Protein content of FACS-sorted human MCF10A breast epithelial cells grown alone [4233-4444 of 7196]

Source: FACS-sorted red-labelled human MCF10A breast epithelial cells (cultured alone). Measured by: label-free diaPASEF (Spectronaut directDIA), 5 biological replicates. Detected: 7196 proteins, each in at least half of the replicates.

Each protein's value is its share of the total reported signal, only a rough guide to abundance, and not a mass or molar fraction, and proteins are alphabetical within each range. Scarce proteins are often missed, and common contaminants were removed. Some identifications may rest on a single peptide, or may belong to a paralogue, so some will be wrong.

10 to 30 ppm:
ACADS (Short-chain specific acyl-CoA dehydrogenase, mitochondrial) [P16219]; ACOX3 (Peroxisomal acyl-coenzyme A oxidase 3) [O15254]; ADGRE5 (Adhesion G protein-coupled receptor E5) [P48960]; ADO (2-aminoethanethiol dioxygenase) [Q96SZ5]; AFF4 (AF4/FMR2 family member 4) [Q9UHB7]; AIG1 (Androgen-induced gene 1 protein) [Q9NVV5]; AKT2 (RAC-beta serine/threonine-protein kinase) [P31751]; ALG10/ALG10B (Dol-P-Glc:Glc(2)Man(9)GlcNAc(2)-PP-Dol alpha-1,2-glucosyltransferase) [Q5BKT4]; ALG13 (UDP-N-acetylglucosamine transferase subunit ALG13) [Q9NP73]; ALG14 (UDP-N-acetylglucosamine transferase subunit ALG14) [Q96F25]; AMDHD2 (N-acetylglucosamine-6-phosphate deacetylase) [Q9Y303]; APLP2 (Amyloid beta precursor like protein 2) [Q06481]; ARHGAP35 (Rho GTPase-activating protein 35) [Q9NRY4]; ARK2N (Protein ARK2N) [Q96B23]; ARL5B (ADP-ribosylation factor-like protein 5B) [Q96KC2]; ARMC8 (Armadillo repeat-containing protein 8) [Q8IUR7]; ARMH3 (Armadillo-like helical domain-containing protein 3) [Q5T2E6]; ATOX1 (Copper transport protein ATOX1) [O00244]; ATP6V0A2 (V-type proton ATPase 116 kDa subunit a 2) [Q9Y487]; BRD3 (Bromodomain-containing protein 3) [Q15059]; BUD13 (BUD13 homolog) [Q9BRD0]; C2CD2 (C2 domain-containing protein 2) [Q9Y426]; CAMKK1 (Calcium/calmodulin-dependent protein kinase kinase 1) [Q8N5S9]; CAMLG (Guided entry of tail-anchored proteins factor CAMLG) [P49069]; CAVIN3 (Caveolae-associated protein 3) [Q969G5]; CBL (E3 ubiquitin-protein ligase CBL) [P22681].
CCDC137 (Coiled-coil domain-containing protein 137) [Q6PK04]; CCNB1 (G2/mitotic-specific cyclin-B1) [P14635]; CCS (Copper chaperone for superoxide dismutase) [O14618]; CCZ1B/CCZ1 (Vacuolar fusion protein CCZ1 homolog B) [P86790]; CDC40 (Pre-mRNA-processing factor 17) [O60508]; CDS1 (Phosphatidate cytidylyltransferase 1) [Q92903]; CEBPD (CCAAT/enhancer-binding protein delta) [P49716]; CENPB (Major centromere autoantigen B) [P07199]; CEP55 (Centrosomal protein of 55 kDa) [Q53EZ4]; CHID1 (Chitinase domain-containing protein 1) [Q9BWS9]; CHM (Rab proteins geranylgeranyltransferase component A 1) [P24386]; CNOT11 (CCR4-NOT transcription complex subunit 11) [Q9UKZ1]; COA3 (Cytochrome c oxidase assembly factor 3 homolog, mitochondrial) [Q9Y2R0]; COL4A2 (Collagen alpha-2(IV) chain) [P08572]; CRYZL1 (Quinone oxidoreductase-like protein 1) [O95825]; CTCF (Transcriptional repressor CTCF) [P49711]; CWC22 (Pre-mRNA-splicing factor CWC22 homolog) [Q9HCG8]; CYBRD1 (Plasma membrane ascorbate-dependent reductase CYBRD1) [Q53TN4]; DCP1A (mRNA-decapping enzyme 1A) [Q9NPI6]; DDX55 (ATP-dependent RNA helicase DDX55) [Q8NHQ9]; DERA (Deoxyribose-phosphate aldolase) [Q9Y315]; DHX38 (Pre-mRNA-splicing factor ATP-dependent RNA helicase PRP16) [Q92620]; DLG5 (Disks large homolog 5) [Q8TDM6]; DLGAP4 (Disks large-associated protein 4) [Q9Y2H0]; DMAC2 (Distal membrane-arm assembly complex protein 2) [Q9NW81]; DMTN (Dematin) [Q08495].
DPH2 (2-(3-amino-3-carboxypropyl)histidine synthase subunit 2) [Q9BQC3]; DPY19L1 (Protein C-mannosyl-transferase DPY19L1) [Q2PZI1]; DPYD (Dihydropyrimidine dehydrogenase [NADP(+)]) [Q12882]; DTNBP1 (Dysbindin) [Q96EV8]; EEF1A2 (Elongation factor 1-alpha 2) [Q05639]; EFNA5 (Ephrin-A5) [P52803]; ERGIC2 (Endoplasmic reticulum-Golgi intermediate compartment protein 2) [Q96RQ1]; FBXO45 (F-box/SPRY domain-containing protein 1) [P0C2W1]; FCSK (L-fucose kinase) [Q8N0W3]; FGD4 (FYVE, RhoGEF and PH domain-containing protein 4) [Q96M96]; FOSL2 (Fos-related antigen 2) [P15408]; FTSJ1 (tRNA (cytidine(32)/guanosine(34)-2'-O)-methyltransferase) [Q9UET6]; GLRX (Glutaredoxin-1) [P35754]; GNA13 (Guanine nucleotide-binding protein subunit alpha-13) [Q14344]; GOLM2 (Protein GOLM2) [Q6P4E1]; GPN1 (GPN-loop GTPase 1) [Q9HCN4]; GPS2 (G protein pathway suppressor 2) [Q13227]; GPT2 (Alanine aminotransferase 2) [Q8TD30]; GTF2H1 (General transcription factor IIH subunit 1) [P32780]; GUF1 (Translation factor GUF1, mitochondrial) [Q8N442]; HACL1 (2-hydroxyacyl-CoA lyase 1) [Q9UJ83]; HECTD1 (E3 ubiquitin-protein ligase HECTD1) [Q9ULT8]; HINT3 (Adenosine 5'-monophosphoramidase HINT3) [Q9NQE9]; IKBKE (Inhibitor of nuclear factor kappa-B kinase subunit epsilon) [Q14164]; INTS6 (Integrator complex subunit 6) [Q9UL03]; IPO11 (Importin-11) [Q9UI26].
ITGA1 (Integrin alpha-1) [P56199]; ITGB2 (Integrin beta-2) [P05107]; ITGB5 (Integrin beta-5) [P18084]; JMJD6 (Bifunctional arginine demethylase and lysyl-hydroxylase JMJD6) [Q6NYC1]; KATNA1 (Katanin p60 ATPase-containing subunit A1) [O75449]; KCMF1 (E3 ubiquitin-protein ligase KCMF1) [Q9P0J7]; KIF1B (Kinesin-like protein KIF1B) [O60333]; LAMP2 (Lysosome-associated membrane glycoprotein 2) [P13473]; LCMT1 (Leucine carboxyl methyltransferase 1) [Q9UIC8]; LTV1 (Protein LTV1 homolog) [Q96GA3]; LXN (Latexin) [Q9BS40]; LYRM2 (LYR motif-containing protein 2) [Q9NU23]; MAPKAPK3 (MAP kinase-activated protein kinase 3) [Q16644]; MARS2 (Methionine--tRNA ligase, mitochondrial) [Q96GW9]; MARVELD2 (MARVEL domain-containing protein 2) [Q8N4S9]; MDP1 (Magnesium-dependent phosphatase 1) [Q86V88]; MED4 (Mediator of RNA polymerase II transcription subunit 4) [Q9NPJ6]; METTL14 (N(6)-adenosine-methyltransferase non-catalytic subunit METTL14) [Q9HCE5]; MGAT1 (Alpha-1,3-mannosyl-glycoprotein 2-beta-N-acetylglucosaminyltransferase) [P26572]; MINDY3 (Ubiquitin carboxyl-terminal hydrolase MINDY-3) [Q9H8M7]; MIOS (GATOR2 complex protein MIOS) [Q9NXC5]; MLF2 (Myeloid leukemia factor 2) [Q15773]; MORC3 (MORC family CW-type zinc finger protein 3) [Q14149]; MRPS14 (Small ribosomal subunit protein uS14m) [O60783]; MSH3 (DNA mismatch repair protein Msh3) [P20585]; MT-CYB (Cytochrome b) [P00156].
MT-ND5 (NADH-ubiquinone oxidoreductase chain 5) [P03915]; MTHFR (Methylenetetrahydrofolate reductase (NADPH)) [P42898]; NCDN (Neurochondrin) [Q9UBB6]; NDUFA11 (NADH dehydrogenase [ubiquinone] 1 alpha subcomplex subunit 11) [Q86Y39]; NDUFAF1 (Complex I intermediate-associated protein 30, mitochondrial) [Q9Y375]; NF1 (Neurofibromin) [P21359]; NKTR (NK-tumor recognition protein) [P30414]; NMI (N-myc-interactor) [Q13287]; NPEPL1 (Probable aminopeptidase NPEPL1) [Q8NDH3]; NPRL3 (GATOR1 complex protein NPRL3) [Q12980]; NSMCE1 (Non-structural maintenance of chromosomes element 1 homolog) [Q8WV22]; NSRP1 (Nuclear speckle splicing regulatory protein 1) [Q9H0G5]; NUBPL (Iron-sulfur cluster transfer protein NUBPL) [Q8TB37]; OAS1 (2'-5'-oligoadenylate synthase 1) [P00973]; OGFOD1 (Prolyl 3-hydroxylase OGFOD1) [Q8N543]; OPLAH (5-oxoprolinase) [O14841]; OSBPL2 (Oxysterol-binding protein-related protein 2) [Q9H1P3]; OSBPL8 (Oxysterol-binding protein-related protein 8) [Q9BZF1]; OTUD7B (OTU domain-containing protein 7B) [Q6GQQ9]; P3H4 (Endoplasmic reticulum protein SC65) [Q92791]; PALS1 (Protein PALS1) [Q8N3R9]; PCM1 (Pericentriolar material 1 protein) [Q15154]; PCMTD1 (Protein-L-isoaspartate O-methyltransferase domain-containing protein 1) [Q96MG8]; PDE6D (Retinal rod rhodopsin-sensitive cGMP 3',5'-cyclic phosphodiesterase subunit delta) [O43924]; PEX3 (Peroxisomal biogenesis factor 3) [P56589]; PIEZO1 (Piezo-type mechanosensitive ion channel component 1) [Q92508].
PKP4 (Plakophilin-4) [Q99569]; PLEKHA1 (Pleckstrin homology domain-containing family A member 1) [Q9HB21]; PLEKHA2 (Pleckstrin homology domain-containing family A member 2) [Q9HB19]; PLEKHG3 (Pleckstrin homology domain-containing family G member 3) [A1L390]; PLIN4 (Perilipin-4) [Q96Q06]; POLD3 (DNA polymerase delta subunit 3) [Q15054]; PPP1R14C (Protein phosphatase 1 regulatory subunit 14C) [Q8TAE6]; PPP1R9B (Neurabin-2) [Q96SB3]; PREB (Guanine nucleotide-exchange factor SEC12) [Q9HCU5]; PRKCA (Protein kinase C alpha type) [P17252]; PRSS54 (Inactive serine protease 54) [Q6PEW0]; PRUNE1 (Exopolyphosphatase PRUNE1) [Q86TP1]; PSMB10 (Proteasome subunit beta type-10) [P40306]; PTPN6 (Tyrosine-protein phosphatase non-receptor type 6) [P29350]; PTPRG (Receptor-type tyrosine-protein phosphatase gamma) [P23470]; PXMP2 (Peroxisomal membrane protein 2) [Q9NR77]; RABGEF1 (Rab5 GDP/GTP exchange factor) [Q9UJ41]; RALBP1 (RalA-binding protein 1) [Q15311]; RAPGEF6 (Rap guanine nucleotide exchange factor 6) [Q8TEU7]; RASIP1 (Ras-interacting protein 1) [Q5U651]; RBCK1 (RanBP-type and C3HC4-type zinc finger-containing protein 1) [Q9BYM8]; RBM19 (Probable RNA-binding protein 19) [Q9Y4C8]; RBM3 (RNA-binding protein 3) [P98179]; RBM47 (RNA-binding protein 47) [A0AV96]; RHBDD1 (Rhomboid-related protein 4) [Q8TEB9]; RIF1 (Telomere-associated protein RIF1) [Q5UIP0].
RINT1 (RAD50-interacting protein 1) [Q6NUQ1]; RNF114 (E3 ubiquitin-protein ligase RNF114) [Q9Y508]; RNF126 (E3 ubiquitin-protein ligase RNF126) [Q9BV68]; RSF1 (Remodeling and spacing factor 1) [Q96T23]; RSRC1 (Serine/Arginine-related protein 53) [Q96IZ7]; SCG3 (Secretogranin-3) [Q8WXD2]; SEC22A (Vesicle-trafficking protein SEC22a) [Q96IW7]; SELENOS (Selenoprotein S) [Q9BQE4]; SEMA4B (Semaphorin-4B) [Q9NPR2]; SFT2D2 (Vesicle transport protein SFT2B) [O95562]; SIRT3 (NAD-dependent protein deacetylase sirtuin-3, mitochondrial) [Q9NTG7]; SLC37A4 (Glucose-6-phosphate exchanger SLC37A4) [O43826]; SLC41A3 (Solute carrier family 41 member 3) [Q96GZ6]; SLC9A1 (Sodium/hydrogen exchanger 1) [P19634]; SRGAP1 (SLIT-ROBO Rho GTPase-activating protein 1) [Q7Z6B7]; STAMBPL1 (AMSH-like protease) [Q96FJ0]; STK38 (Serine/threonine-protein kinase 38) [Q15208]; SYNJ2 (Synaptojanin-2) [O15056]; TAOK3 (Serine/threonine-protein kinase TAO3) [Q9H2K8]; TATDN3 (Deoxyribonuclease TATDN3) [Q17R31]; TBC1D10B (TBC1 domain family member 10B) [Q4KMP7]; TERF2IP (Telomeric repeat-binding factor 2-interacting protein 1) [Q9NYB0]; TFCP2 (Alpha-globin transcription factor CP2) [Q12800]; TIMM17A (Mitochondrial import inner membrane translocase subunit Tim17-A) [Q99595]; TLN2 (Talin-2) [Q9Y4G6]; TMEM160 (Transmembrane protein 160) [Q9NX00].
TMEM201 (Transmembrane protein 201) [Q5SNT2]; TMEM87A (Transmembrane protein 87A) [Q8NBN3]; TMSB10 (Thymosin beta-10) [P63313]; TOM1 (Target of Myb1 membrane trafficking protein) [O60784]; TRADD (Tumor necrosis factor receptor type 1-associated DEATH domain protein) [Q15628]; TRAFD1 (TRAF-type zinc finger domain-containing protein 1) [O14545]; TRAPPC12 (Trafficking protein particle complex subunit 12) [Q8WVT3]; TRIM33 (E3 ubiquitin-protein ligase TRIM33) [Q9UPN9]; TRIP4 (Activating signal cointegrator 1) [Q15650]; TRMT2A (tRNA (uracil-5-)-methyltransferase homolog A) [Q8IZ69]; TSPAN9 (Tetraspanin-9) [O75954]; TUBGCP4 (Gamma-tubulin complex component 4) [Q9UGJ1]; TXNDC15 (Thioredoxin domain-containing protein 15) [Q96J42]; TXNL4A (Thioredoxin-like protein 4A) [P83876]; UBAC1 (Ubiquitin-associated domain-containing protein 1) [Q9BSL1]; UBE2H (Ubiquitin-conjugating enzyme E2 H) [P62256]; UBE2Q1 (Ubiquitin-conjugating enzyme E2 Q1) [Q7Z7E8]; UBE2T (Ubiquitin-conjugating enzyme E2 T) [Q9NPD8]; UBQLN4 (Ubiquilin-4) [Q9NRR5]; UHRF2 (E3 ubiquitin-protein ligase UHRF2) [Q96PU4]; UQCC2 (Ubiquinol-cytochrome c reductase complex assembly factor 2) [Q9BRT2]; URB2 (Unhealthy ribosome biogenesis protein 2 homolog) [Q14146]; USP16 (Ubiquitin carboxyl-terminal hydrolase 16) [Q9Y5T5]; USP8 (Ubiquitin carboxyl-terminal hydrolase 8) [P40818]; WDR48 (WD repeat-containing protein 48) [Q8TAF3]; WDTC1 (WD and tetratricopeptide repeats protein 1) [Q8N5D0].
WIZ (Protein Wiz) [O95785]; YOD1 (Ubiquitin thioesterase OTU1) [Q5VVQ6]; ZMYND8 (MYND-type zinc finger-containing chromatin reader ZMYND8) [Q9ULU4]; ZZEF1 (Zinc finger ZZ-type and EF-hand domain-containing protein 1) [O43149].